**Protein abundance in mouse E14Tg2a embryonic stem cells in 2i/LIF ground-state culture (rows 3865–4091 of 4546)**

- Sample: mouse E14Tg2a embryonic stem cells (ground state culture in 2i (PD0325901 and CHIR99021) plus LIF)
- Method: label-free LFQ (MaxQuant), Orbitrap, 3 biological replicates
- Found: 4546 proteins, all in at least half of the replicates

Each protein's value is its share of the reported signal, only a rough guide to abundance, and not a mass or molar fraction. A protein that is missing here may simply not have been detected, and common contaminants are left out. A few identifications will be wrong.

3865. Pole3	8 ppm, detected in 2 of 3
3866. Cdyl2	8 ppm
3867. Srcap	8 ppm
3868. Rprd2	8 ppm
3869. Ptdss2	8 ppm
3870. Sephs2	8 ppm
3871. Washc3	8 ppm
3872. Mtmr12	8 ppm
3873. Emc3	8 ppm
3874. Nsmce1	8 ppm
3875. Nsmce4a	8 ppm
3876. Vcf1	7.9 ppm
3877. Med23	7.9 ppm
3878. Grk2	7.9 ppm
3879. Flot2	7.9 ppm
3880. Maged2	7.9 ppm, detected in 2 of 3
3881. Abcb10	7.9 ppm, detected in 2 of 3
3882. Strn4	7.9 ppm
3883. Khdc3	7.9 ppm
3884. Coprs	7.9 ppm
3885. Eppk1	7.9 ppm
3886. Lgalsl	7.8 ppm
3887. Rwdd1	7.8 ppm, detected in 2 of 3
3888. Lpp	7.8 ppm
3889. Fbxl19	7.8 ppm
3890. Dnajc24	7.8 ppm
3891. Anapc10	7.8 ppm
3892. Mrrf	7.8 ppm
3893. Hmgn1	7.8 ppm
3894. Arnt	7.8 ppm
3895. Cdk5rap2	7.8 ppm
3896. Brd7	7.8 ppm
3897. Mest	7.8 ppm
3898. Tm9sf1	7.8 ppm
3899. Rbmx2	7.7 ppm
3900. Tprkb	7.7 ppm
3901. Usf1	7.7 ppm
3902. Nit1	7.7 ppm
3903. Ada	7.7 ppm
3904. Jam2	7.7 ppm
3905. Uqcc3	7.7 ppm
3906. Mrpl30	7.7 ppm
3907. Elmod2	7.7 ppm
3908. Sbf1	7.7 ppm, detected in 2 of 3
3909. Cldn4	7.7 ppm
3910. Uba1y	7.6 ppm
3911. Atpaf2	7.6 ppm
3912. Dsg2	7.6 ppm
3913. Adar	7.6 ppm
3914. Wbp4	7.6 ppm
3915. Gprc5a	7.6 ppm
3916. Dclk2	7.6 ppm
3917. Plod2	7.6 ppm
3918. Rfk	7.6 ppm
3919. Tent4b	7.6 ppm
3920. Taf2	7.5 ppm
3921. Abhd12	7.5 ppm
3922. Ctdspl2	7.5 ppm
3923. Vars2	7.5 ppm
3924. Flot1	7.5 ppm
3925. Kdm4a	7.5 ppm
3926. Elmo2	7.5 ppm
3927. Rela	7.5 ppm
3928. Plekha1	7.5 ppm, detected in 2 of 3
3929. Tusc3	7.4 ppm, detected in 2 of 3
3930. Tonsl	7.4 ppm
3931. Nefm	7.4 ppm
3932. Pop4	7.4 ppm
3933. Wdr62	7.4 ppm
3934. Elf2	7.4 ppm
3935. Ppp1r21	7.4 ppm
3936. Tbc1d23	7.4 ppm
3937. Ercc3	7.4 ppm
3938. Qser1	7.4 ppm
3939. Ccdc117	7.4 ppm
3940. Tfcp2l1	7.3 ppm, detected in 2 of 3
3941. Shc1	7.3 ppm
3942. Dus2	7.3 ppm
3943. Osbpl8	7.3 ppm
3944. Ranbp9	7.3 ppm
3945. Rad1	7.3 ppm, detected in 2 of 3
3946. Prpf39	7.3 ppm
3947. Mfge8	7.3 ppm
3948. Macrod1	7.3 ppm
3949. Ube2f	7.3 ppm
3950. Haus2	7.3 ppm
3951. Commd2	7.3 ppm
3952. Tbx3	7.3 ppm
3953. Ube2g2	7.3 ppm, detected in 2 of 3
3954. Zic3/Zic1/Zic5/…	7.3 ppm
3955. Parl	7.3 ppm
3956. Ado	7.3 ppm, detected in 2 of 3
3957. Rxrb/Rxra/Rxrg	7.3 ppm
3958. Ess2	7.3 ppm
3959. Bicral	7.3 ppm
3960. Dusp3	7.2 ppm
3961. Nme7	7.2 ppm
3962. Plxna1	7.2 ppm
3963. Casp7	7.2 ppm
3964. Hjurp	7.2 ppm
3965. Cds2	7.2 ppm
3966. Tcf20	7.1 ppm
3967. Apaf1	7.1 ppm
3968. Tmppe	7.1 ppm
3969. Dph1	7.1 ppm
3970. Atm	7.1 ppm
3971. Naga	7.1 ppm
3972. Taf5l	7.1 ppm
3973. Smim12	7.1 ppm, detected in 2 of 3
3974. Flcn	7.1 ppm
3975. Sh3bgrl2	7.1 ppm
3976. Cdc123	7.1 ppm
3977. Aup1	7.1 ppm
3978. Ensa	7.1 ppm
3979. Polr3c	7 ppm
3980. Sec24d	7 ppm
3981. Tinf2	7 ppm
3982. Eci2	7 ppm
3983. Dock5	7 ppm
3984. Wdr37	7 ppm
3985. Cnot4	7 ppm, detected in 2 of 3
3986. Dhx40	7 ppm
3987. Decr1	7 ppm
3988. Golga7	6.9 ppm
3989. Gla	6.9 ppm
3990. Mettl5	6.9 ppm
3991. Gnas	6.9 ppm
3992. Ccdc93	6.9 ppm
3993. Kif1b	6.9 ppm
3994. Zfp809	6.9 ppm
3995. Rab5b	6.9 ppm, detected in 2 of 3
3996. Sorl1	6.9 ppm
3997. Adat1	6.9 ppm
3998. Rhpn2	6.9 ppm
3999. Lpar1	6.9 ppm
4000. Tgs1	6.9 ppm
4001. Ireb2	6.9 ppm
4002. Rmdn3	6.9 ppm
4003. Med31	6.9 ppm
4004. Pigx	6.8 ppm
4005. Armh3	6.8 ppm
4006. Dph5	6.8 ppm
4007. Znf280c	6.8 ppm
4008. Hdhd2	6.8 ppm
4009. Gatd1	6.8 ppm, detected in 2 of 3
4010. Ubr1	6.8 ppm
4011. Nek3	6.8 ppm
4012. Banp	6.8 ppm
4013. Ifrd1	6.8 ppm
4014. Usp37	6.8 ppm
4015. Ptp4a2	6.8 ppm
4016. Tbc1d17	6.8 ppm
4017. Msra	6.7 ppm
4018. Kansl2	6.7 ppm
4019. Exoc5	6.7 ppm
4020. Raph1	6.7 ppm
4021. Fkbp11	6.7 ppm
4022. Crbn	6.7 ppm
4023. Ina	6.7 ppm
4024. Zzef1	6.7 ppm, detected in 2 of 3
4025. Uqcc2	6.7 ppm, detected in 2 of 3
4026. Ephx1	6.7 ppm, detected in 2 of 3
4027. Cdk13	6.6 ppm
4028. Tgm2	6.6 ppm
4029. Rbm33	6.6 ppm
4030. Timm10b	6.6 ppm
4031. Scamp1	6.6 ppm
4032. Suds3	6.6 ppm
4033. Fiz1	6.6 ppm
4034. Ctu1	6.6 ppm
4035. Pdxp	6.6 ppm
4036. Nudt9	6.6 ppm
4037. Zfp936	6.5 ppm
4038. Mtmr2	6.5 ppm
4039. Pnkd	6.5 ppm
4040. Bard1	6.5 ppm
4041. F11r	6.5 ppm, detected in 2 of 3
4042. Mrpl54	6.5 ppm
4043. Orc6	6.5 ppm
4044. Dyrk1a	6.5 ppm
4045. Arl14ep	6.5 ppm
4046. Oxnad1	6.5 ppm
4047. Lrr1	6.5 ppm
4048. Snip1	6.5 ppm
4049. Timmdc1	6.5 ppm
4050. Decr2	6.5 ppm, detected in 2 of 3
4051. Fbxo21	6.5 ppm
4052. Gba1	6.5 ppm
4053. Ints8	6.5 ppm
4054. Lmo7	6.5 ppm
4055. Pttg1ip	6.4 ppm
4056. Tsen15	6.4 ppm, detected in 2 of 3
4057. Zfp989	6.4 ppm
4058. Rrp36	6.4 ppm, detected in 2 of 3
4059. Dolpp1	6.4 ppm
4060. Zbtb11	6.4 ppm
4061. Yipf3	6.4 ppm, detected in 2 of 3
4062. Syce1	6.4 ppm
4063. Hp1bp3	6.4 ppm
4064. Cert1	6.3 ppm
4065. Diaph2	6.3 ppm
4066. Kifbp	6.3 ppm
4067. Kifc5b	6.3 ppm
4068. Syk	6.3 ppm
4069. Mgme1	6.3 ppm, detected in 2 of 3
4070. Uaca	6.3 ppm
4071. Stx5	6.3 ppm
4072. Stat1	6.3 ppm
4073. Fibp	6.3 ppm
4074. Acad11	6.2 ppm
4075. Klc4	6.2 ppm
4076. Fam118a	6.2 ppm
4077. Dcun1d1	6.2 ppm
4078. Tmem160	6.2 ppm
4079. Foxk2	6.2 ppm
4080. Brwd1	6.2 ppm
4081. Tjap1	6.2 ppm
4082. Bcl10	6.1 ppm, detected in 2 of 3
4083. Septin10	6.1 ppm
4084. Heatr6	6.1 ppm
4085. Hsf2bp	6.1 ppm
4086. Vps53	6.1 ppm, detected in 2 of 3
4087. Trip11	6.1 ppm, detected in 2 of 3
4088. Csnk1e	6.1 ppm
4089. Polr3d	6.1 ppm
4090. Rbms2	6.1 ppm
4091. Commd5	6.1 ppm